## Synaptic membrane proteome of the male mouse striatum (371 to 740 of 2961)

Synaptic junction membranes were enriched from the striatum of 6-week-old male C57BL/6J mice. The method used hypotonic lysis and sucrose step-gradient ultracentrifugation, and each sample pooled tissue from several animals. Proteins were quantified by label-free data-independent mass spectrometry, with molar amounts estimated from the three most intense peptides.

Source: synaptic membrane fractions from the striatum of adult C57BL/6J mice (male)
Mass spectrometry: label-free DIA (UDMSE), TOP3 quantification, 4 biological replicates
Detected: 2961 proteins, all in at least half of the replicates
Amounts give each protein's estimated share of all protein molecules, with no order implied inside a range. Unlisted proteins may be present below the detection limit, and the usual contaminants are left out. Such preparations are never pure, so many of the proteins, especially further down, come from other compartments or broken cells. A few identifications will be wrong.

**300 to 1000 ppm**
Gene,Protein name
Aak1,AP2-associated protein kinase 1
Abcb1a,ATP-dependent translocase ABCB1
Abcb7,"Iron-sulfur clusters transporter ABCB7, mitochondrial"
Abcf3,ATP-binding cassette sub-family F member 3
Ablim2,Actin-binding LIM protein 2
Abr,Active breakpoint cluster region-related protein
Abtb3,Ankyrin repeat- and BTB/POZ domain-containing protein 3
Acaa2,"3-ketoacyl-CoA thiolase, mitochondrial"
Acad9,"Complex I assembly factor ACAD9, mitochondrial"
Acly,ATP-citrate synthase
Acot13,Acyl-coenzyme A thioesterase 13
Acot9,"Acyl-coenzyme A thioesterase 9, mitochondrial"
Acsl5,Long-chain-fatty-acid--CoA ligase 5
Actr1a,Alpha-centractin
Actr2,Actin-related protein 2
Adam23,Disintegrin and metalloproteinase domain-containing protein 23
Add3,Gamma-adducin
Afg3l2,Mitochondrial inner membrane m-AAA protease component AFG3L2
Agap2,"Arf-GAP with GTPase, ANK repeat and PH domain-containing protein 2"
Agk,"Acylglycerol kinase, mitochondrial"
Aifm1,"Apoptosis-inducing factor 1, mitochondrial"
Ak3,"GTP:AMP phosphotransferase AK3, mitochondrial"
Akap5,A-kinase anchor protein 5
Alb,Albumin
Aldh3a2,Aldehyde dehydrogenase family 3 member A2
Aldh6a1,"Methylmalonate-semialdehyde/malonate-semialdehyde dehydrogenase [acylating], mitochondrial"
Alg2,"Alpha-1,3/1,6-mannosyltransferase ALG2"
Ank3,Ankyrin-3
Ankrd63,Ankyrin repeat domain-containing protein 63
Anxa5,Annexin A5
Ap2s1,AP-2 complex subunit sigma
Apob,Apolipoprotein B-100
Apoo,MICOS complex subunit Mic26
Arfgap1,ADP-ribosylation factor GTPase-activating protein 1
Arhgdia,Rho GDP-dissociation inhibitor 1
Armc10,Armadillo repeat-containing protein 10
Arpc2,Actin-related protein 2/3 complex subunit 2
Arpc3,Actin-related protein 2/3 complex subunit 3
Arpc4,Actin-related protein 2/3 complex subunit 4
Arvcf,Splicing regulator ARVCF
Atad1,Outer mitochondrial transmembrane helix translocase
Atad3a,ATPase family AAA domain-containing protein 3A
Atl1,Atlastin-1
Atp12a,Potassium-transporting ATPase alpha chain 2
Atp1b3,Sodium/potassium-transporting ATPase subunit beta-3
Atp5mj,"ATP synthase F(0) complex subunit j, mitochondrial"
Atp6v1e2,V-type proton ATPase subunit E 2
Atp6v1g2,V-type proton ATPase subunit G 2
Atrx,Transcriptional regulator ATRX
Auh,"Methylglutaconyl-CoA hydratase, mitochondrial"
Bcas1,Breast carcinoma-amplified sequence 1 homolog
Bcl2l13,Bcl-2-like protein 13
Bphl,Serine hydrolase BPHL
Bpnt1,"3'(2'),5'-bisphosphate nucleotidase 1"
Bsg,Basigin
C2cd2l,Phospholipid transfer protein C2CD2L
Cacna2d1,Voltage-dependent calcium channel subunit alpha-2/delta-1
Cacna2d3,Voltage-dependent calcium channel subunit alpha-2/delta-3
Cacnb4,Voltage-dependent L-type calcium channel subunit beta-4
Cadm3,Cell adhesion molecule 3
Cadm4,Cell adhesion molecule 4
Camsap2,Calmodulin-regulated spectrin-associated protein 2
Cap1,Adenylyl cyclase-associated protein 1
Capza2,F-actin-capping protein subunit alpha-2
Capzb,F-actin-capping protein subunit beta
Ccdc57,Coiled-coil domain-containing protein 57
Cct3,T-complex protein 1 subunit gamma
Cct6a,T-complex protein 1 subunit zeta
Cct7,T-complex protein 1 subunit eta
Cct8,T-complex protein 1 subunit theta
Cdh2,Cadherin-2
Cdk5,Cyclin-dependent kinase 5
Celsr3,Cadherin EGF LAG seven-pass G-type receptor 3
Cep290,Centrosomal protein of 290 kDa
Cftr,Cystic fibrosis transmembrane conductance regulator
Ckap5,Cytoskeleton-associated protein 5
Clasp2,CLIP-associating protein 2
Cnksr2,Connector enhancer of kinase suppressor of ras 2
Cntnap1,Contactin-associated protein 1
Cntnap2,Contactin-associated protein-like 2
Cntrl,Centriolin
Comtd1,Catechol O-methyltransferase domain-containing protein 1
Coro1a,Coronin-1A
Cpe,Carboxypeptidase E
Cpox,"Oxygen-dependent coproporphyrinogen-III oxidase, mitochondrial"
Crip2,Cysteine-rich protein 2
Crym,Ketimine reductase mu-crystallin
Csrp1,Cysteine and glycine-rich protein 1
Ctbp1,C-terminal-binding protein 1
Ctnnd1,Catenin delta-1
Ctnnd2,Catenin delta-2
Cux2,Homeobox protein cut-like 2
Cyb5b,Cytochrome b5 type B
Cyb5r1,NADH-cytochrome b5 reductase 1
Cyb5r3,NADH-cytochrome b5 reductase 3
Cyfip2,Cytoplasmic FMR1-interacting protein 2
Cyld,Ubiquitin carboxyl-terminal hydrolase CYLD
Dab2ip,Disabled homolog 2-interacting protein
Dclk1,Serine/threonine-protein kinase DCLK1
Dctn1,Dynactin subunit 1
Dhrs1,Dehydrogenase/reductase SDR family member 1
Dlgap2,Disks large-associated protein 2
Dlgap3,Disks large-associated protein 3
Dmxl2,DmX-like protein 2
Dnah1,Dynein axonemal heavy chain 1
Dnah3,Dynein axonemal heavy chain 3
Dnaja2,DnaJ homolog subfamily A member 2
Dnaja3,"DnaJ homolog subfamily A member 3, mitochondrial"
Dnajc11,DnaJ homolog subfamily C member 11
Dnm1l,Dynamin-1-like protein
Dnm3,Dynamin-3
Dpysl3,Dihydropyrimidinase-related protein 3
Dpysl4,Dihydropyrimidinase-related protein 4
Echs1,"Enoyl-CoA hydratase, mitochondrial"
Eci1,"Enoyl-CoA delta isomerase 1, mitochondrial"
Eno2,Gamma-enolase
Ep300,Histone acetyltransferase p300
Epb41l1,Band 4.1-like protein 1
Epb41l3,Band 4.1-like protein 3
Erc2,ERC protein 2
Etfa,"Electron transfer flavoprotein subunit alpha, mitochondrial"
Etfb,Electron transfer flavoprotein subunit beta
Etfdh,"Electron transfer flavoprotein-ubiquinone oxidoreductase, mitochondrial"
Exog,"Nuclease EXOG, mitochondrial"
Faah,Fatty-acid amide hydrolase 1
Fahd2a,"Oxaloacetate tautomerase Fahd2a, mitochondrial"
Fbxo41,F-box only protein 41
Fech,"Ferrochelatase, mitochondrial"
Fis1,Mitochondrial fission 1 protein
Fkbp1a,Peptidyl-prolyl cis-trans isomerase FKBP1A
Flot1,Flotillin-1
Frmpd4,FERM and PDZ domain-containing protein 4
Fus,RNA-binding protein FUS
Gabbr2,Gamma-aminobutyric acid type B receptor subunit 2
Gabrb3,Gamma-aminobutyric acid receptor subunit beta-3
Gad1,Glutamate decarboxylase 1
Ganab,Neutral alpha-glucosidase AB
Gatd3,"Glutamine amidotransferase-like class 1 domain-containing protein 3, mitochondrial"
Gcn1,Stalled ribosome sensor GCN1
Gdap1l1,Ganglioside-induced differentiation-associated protein 1-like 1
Gdi2,Rab GDP dissociation inhibitor beta
Gja1,Gap junction alpha-1 protein
Gk,Glycerol kinase
Gna11,Guanine nucleotide-binding protein subunit alpha-11
Gnb5,Guanine nucleotide-binding protein subunit beta-5
Gng12,Guanine nucleotide-binding protein G(I)/G(S)/G(O) subunit gamma-12
Gng13,Guanine nucleotide-binding protein G(I)/G(S)/G(O) subunit gamma-13
Golga4,Golgin subfamily A member 4
Gpr158,Metabotropic glycine receptor
Gria3,Glutamate receptor 3
Grin1,"Glutamate receptor ionotropic, NMDA 1"
Grin2b,"Glutamate receptor ionotropic, NMDA 2B"
Grm3,Metabotropic glutamate receptor 3
Grm5,Metabotropic glutamate receptor 5
Gstm1,Glutathione S-transferase Mu 1
H1-3,Histone H1.3
Hacd3,Very-long-chain (3R)-3-hydroxyacyl-CoA dehydratase 3
Hadhb,"Trifunctional enzyme subunit beta, mitochondrial"
Hapln1,Hyaluronan and proteoglycan link protein 1
Herc2,E3 ubiquitin-protein ligase HERC2
Hibadh,"3-hydroxyisobutyrate dehydrogenase, mitochondrial"
Hk3,Hexokinase-3
Hnrnpd,Heterogeneous nuclear ribonucleoprotein D0
Hnrnpu,Heterogeneous nuclear ribonucleoprotein U
Hpca,Neuron-specific calcium-binding protein hippocalcin
Hsd17b10,3-hydroxyacyl-CoA dehydrogenase type-2
Hsp90aa1,Heat shock protein HSP 90-alpha
Hsp90b1,Endoplasmin
Hspa4,Heat shock 70 kDa protein 4
Hspa5,Endoplasmic reticulum chaperone BiP
Hspe1,"10 kDa heat shock protein, mitochondrial"
Iars2,"Isoleucine--tRNA ligase, mitochondrial"
Icam5,Intercellular adhesion molecule 5
Idh2,"Isocitrate dehydrogenase [NADP], mitochondrial"
Iqsec2,IQ motif and SEC7 domain-containing protein 2
Iqsec3,IQ motif and SEC7 domain-containing protein 3
Itm2c,Integral membrane protein 2C
Itpr1,"Inositol 1,4,5-trisphosphate-gated calcium channel ITPR1"
Itpr2,"Inositol 1,4,5-trisphosphate-gated calcium channel ITPR2"
Kalrn,Kalirin
Kcnab2,Voltage-gated potassium channel subunit beta-2
Kcnj10,ATP-sensitive inward rectifier potassium channel 10
Kcnma1,Calcium-activated potassium channel subunit alpha-1
Kmt2a,Histone-lysine N-methyltransferase 2A
Kmt2c,Histone-lysine N-methyltransferase 2C
Kmt2d,Histone-lysine N-methyltransferase 2D
Ktn1,Kinectin
L1cam,Neural cell adhesion molecule L1
Lap3,Cytosol aminopeptidase
Lasp1,LIM and SH3 domain protein 1
Ldha,L-lactate dehydrogenase A chain
Lgi1,Leucine-rich glioma-inactivated protein 1
Lonp1,"Lon protease homolog, mitochondrial"
Lrrc7,Leucine-rich repeat-containing protein 7
Lzts2,Leucine zipper putative tumor suppressor 2
Mag,Myelin-associated glycoprotein
Maob,Amine oxidase [flavin-containing] B
Map1a,Microtubule-associated protein 1A
Marcks,Myristoylated alanine-rich C-kinase substrate
Mast4,Microtubule-associated serine/threonine-protein kinase 4
Mcu,"Calcium uniporter protein, mitochondrial"
Me3,"NADP-dependent malic enzyme, mitochondrial"
Mecr,"Enoyl-[acyl-carrier-protein] reductase, mitochondrial"
Metap2,Methionine aminopeptidase 2
Mff,Mitochondrial fission factor
Mga,MAX gene-associated protein
mt-Nd2,NADH-ubiquinone oxidoreductase chain 2
Mtch1,Mitochondrial carrier homolog 1
Mtcl2,Microtubule cross-linking factor 2
Mtcl3,Microtubule cross-linking factor 3
Mtnd5,NADH-ubiquinone oxidoreductase chain 5
Mtx1,Metaxin-1
Mtx2,Metaxin-2
Myh1,Myosin-1
Myh10,Myosin-10
Myo18a,Unconventional myosin-XVIIIa
Myo1g,Unconventional myosin-Ig
Myo5a,Unconventional myosin-Va
Myo5b,Unconventional myosin-Vb
Ncam2,Neural cell adhesion molecule 2
Ncdn,Neurochondrin
Ncor2,Nuclear receptor corepressor 2
Ndrg1,Protein NDRG1
Ndrg2,Protein NDRG2
Ndufa11,NADH dehydrogenase [ubiquinone] 1 alpha subcomplex subunit 11
Ndufa3,NADH dehydrogenase [ubiquinone] 1 alpha subcomplex subunit 3
Ndufa5,NADH dehydrogenase [ubiquinone] 1 alpha subcomplex subunit 5
Ndufb2,"NADH dehydrogenase [ubiquinone] 1 beta subcomplex subunit 2, mitochondrial"
Ndufb3,NADH dehydrogenase [ubiquinone] 1 beta subcomplex subunit 3
Ndufb7,NADH dehydrogenase [ubiquinone] 1 beta subcomplex subunit 7
Ndufs7,"NADH dehydrogenase [ubiquinone] iron-sulfur protein 7, mitochondrial"
Ndufv2,"NADH dehydrogenase [ubiquinone] flavoprotein 2, mitochondrial"
Nlgn3,Neuroligin-3
Nme1,Nucleoside diphosphate kinase A
Npepps,Puromycin-sensitive aminopeptidase
Nrxn1,Neurexin-1
Obscn,Obscurin
Ociad1,OCIA domain-containing protein 1
Ociad2,OCIA domain-containing protein 2
Omg,Oligodendrocyte-myelin glycoprotein
Pcca,"Propionyl-CoA carboxylase alpha chain, mitochondrial"
Pccb,"Propionyl-CoA carboxylase beta chain, mitochondrial"
Pclo,Protein piccolo
Pde2a,"cGMP-dependent 3',5'-cyclic phosphodiesterase"
Pdia3,Protein disulfide-isomerase A3
Pdia6,Protein disulfide-isomerase A6
Pebp1,Phosphatidylethanolamine-binding protein 1
Pfn1,Profilin-1
Pgrmc1,Membrane-associated progesterone receptor component 1
Phactr1,Phosphatase and actin regulator 1
Phf24,PHD finger protein 24
Phgdh,D-3-phosphoglycerate dehydrogenase
Plcb1,"1-phosphatidylinositol 4,5-bisphosphate phosphodiesterase beta-1"
Plpp3,Phospholipid phosphatase 3
Plppr4,Phospholipid phosphatase-related protein type 4
Ppl,Periplakin
Ppp1ca,Serine/threonine-protein phosphatase PP1-alpha catalytic subunit
Ppp1cb,Serine/threonine-protein phosphatase PP1-beta catalytic subunit
Ppp2ca,Serine/threonine-protein phosphatase 2A catalytic subunit alpha isoform
Prdx1,Peroxiredoxin-1
Prdx2,Peroxiredoxin-2
Prkaca,cAMP-dependent protein kinase catalytic subunit alpha
Prkacb,cAMP-dependent protein kinase catalytic subunit beta
Prkar2b,cAMP-dependent protein kinase type II-beta regulatory subunit
Prkdc,DNA-dependent protein kinase catalytic subunit
Prnp,Major prion protein
Prxl2a,Peroxiredoxin-like 2A
Ptprz1,Receptor-type tyrosine-protein phosphatase zeta
Rab11b,Ras-related protein Rab-11B
Rab18,Ras-related protein Rab-18
Rab35,Ras-related protein Rab-35
Rab3b,Ras-related protein Rab-3B
Rab3c,Ras-related protein Rab-3C
Rab5a,Ras-related protein Rab-5A
Rab5b,Ras-related protein Rab-5B
Rab5c,Ras-related protein Rab-5C
Rab6b,Ras-related protein Rab-6B
Ranbp2,E3 SUMO-protein ligase RanBP2
Rap1b,Ras-related protein Rap-1b
Rap1gap,Rap1 GTPase-activating protein 1
Rap2a,Ras-related protein Rap-2a
Rap2b,Ras-related protein Rap-2b
Rgs8,Regulator of G-protein signaling 8
Rhoa,Transforming protein RhoA
Rhot1,Mitochondrial Rho GTPase 1
Rims1,Regulating synaptic membrane exocytosis protein 1
Rph3a,Rabphilin-3A
Rpl19,Large ribosomal subunit protein eL19
Rpl23,Large ribosomal subunit protein uL14
Rpl27a,Large ribosomal subunit protein uL15
Rpl3,Large ribosomal subunit protein uL3
Rpl32,Large ribosomal subunit protein eL32
Rpl6,Large ribosomal subunit protein eL6
Rpl7,Large ribosomal subunit protein uL30
Rpl7a,Large ribosomal subunit protein eL8
Rpn2,Dolichyl-diphosphooligosaccharide--protein glycosyltransferase subunit 2
Rps11,Small ribosomal subunit protein uS17
Rps14,Small ribosomal subunit protein uS11
Rps16,Small ribosomal subunit protein uS9
Rps19,Small ribosomal subunit protein eS19
Rps2,Small ribosomal subunit protein uS5
Rps27a,Ubiquitin-ribosomal protein eS31 fusion protein
Rps4x,Small ribosomal subunit protein eS4
Rtn3,Reticulon-3
Rtn4,Reticulon-4
Ryr1,Ryanodine receptor 1
Ryr2,Ryanodine receptor 2
Ryr3,Ryanodine receptor 3
Samm50,Sorting and assembly machinery component 50 homolog
Scamp3,Secretory carrier-associated membrane protein 3
Sdhc,"Succinate dehydrogenase cytochrome b560 subunit, mitochondrial"
Sec22b,Vesicle-trafficking protein SEC22b
Sf3a3,Splicing factor 3A subunit 3
Shank1,SH3 and multiple ankyrin repeat domains protein 1
Shank3,SH3 and multiple ankyrin repeat domains protein 3
Shisa7,Protein shisa-7
Skt,Sickle tail protein
Slc17a7,Vesicular glutamate transporter 1
Slc25a1,"Tricarboxylate transport protein, mitochondrial"
Slc25a23,Mitochondrial adenyl nucleotide antiporter SLC25A23
Slc25a25,Mitochondrial adenyl nucleotide antiporter SLC25A25
Slc25a46,Mitochondrial outer membrane protein SLC25A46
Slc32a1,Vesicular inhibitory amino acid transporter
Slc6a1,Sodium- and chloride-dependent GABA transporter 1
Slc6a11,Sodium- and chloride-dependent GABA transporter 3
Slc6a17,Sodium-dependent neutral amino acid transporter SLC6A17
Slc8a2,Sodium/calcium exchanger 2
Smarca1,SWI/SNF-related matrix-associated actin-dependent regulator of chromatin subfamily A member 1
Smg1,Serine/threonine-protein kinase SMG1
Snap47,Synaptosomal-associated protein 47
Snph,Syntaphilin
Sptb,"Spectrin beta chain, erythrocytic"
St13,Hsc70-interacting protein
Stx12,Syntaxin-12
Stxbp5l,Syntaxin-binding protein 5-like
Suclg1,"Succinate--CoA ligase [ADP/GDP-forming] subunit alpha, mitochondrial"
Sv2b,Synaptic vesicle glycoprotein 2B
Syne2,Nesprin-2
Synj1,Synaptojanin-1
Synj2bp,Synaptojanin-2-binding protein
Tbc1d24,TBC1 domain family member 24
Tcea1,Transcription elongation factor A protein 1
Tcp1,T-complex protein 1 subunit alpha
Tf,Serotransferrin
Them4,Acyl-coenzyme A thioesterase THEM4
Timm44,Mitochondrial import inner membrane translocase subunit TIM44
Timm50,Mitochondrial import inner membrane translocase subunit TIM50
Tiprl,TIP41-like protein
Tln2,Talin-2
Tomm5,Mitochondrial import receptor subunit TOM5 homolog
Traf3,TNF receptor-associated factor 3
Trappc14,Trafficking protein particle complex subunit 14
Tspan2,Tetraspanin-2
Tspan7,Tetraspanin-7
Ttc3,E3 ubiquitin-protein ligase TTC3
Ttyh1,Protein tweety homolog 1
Uba1,Ubiquitin-like modifier-activating enzyme 1
Ubr4,E3 ubiquitin-protein ligase UBR4
Ubxn4,UBX domain-containing protein 4
Ugp2,UTP--glucose-1-phosphate uridylyltransferase
Vapa,Vesicle-associated membrane protein-associated protein A
Vapb,Vesicle-associated membrane protein-associated protein B
Vcp,Transitional endoplasmic reticulum ATPase
Wdr1,WD repeat-containing protein 1
Wdr7,WD repeat-containing protein 7
Wfs1,Wolframin
Ywhab,14-3-3 protein beta/alpha
Ywhag,14-3-3 protein gamma
Ywhah,14-3-3 protein eta
Ywhaq,14-3-3 protein theta